== Liver metabolites in C57BL/6J mice after isoflurane overdose versus cervical dislocation ==

Fasted adult male C57BL/6J mice were killed either by an overdose of isoflurane or by cervical dislocation. Their livers were removed and frozen in liquid nitrogen within about three minutes. Metabolites were profiled by HILIC LC-MS in negative ion mode. Death by inhaled anesthetic overdose takes longer than cervical dislocation, so the liver may spend a different amount of time with poor oxygen supply.

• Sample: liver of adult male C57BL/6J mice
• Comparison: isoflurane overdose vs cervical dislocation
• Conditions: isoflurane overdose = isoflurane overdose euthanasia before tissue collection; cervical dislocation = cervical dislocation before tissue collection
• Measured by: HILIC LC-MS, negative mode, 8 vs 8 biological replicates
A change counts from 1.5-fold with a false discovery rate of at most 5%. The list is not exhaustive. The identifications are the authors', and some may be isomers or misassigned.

Of 64 compounds tested, 1 was higher and none lower in “isoflurane overdose” than in “cervical dislocation”.

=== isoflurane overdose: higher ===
Uridine: 1.7×, q=0.009.

Uridine is modestly higher after isoflurane overdose. Uridine is a product of nucleotide breakdown. The difference is small and varies between mice.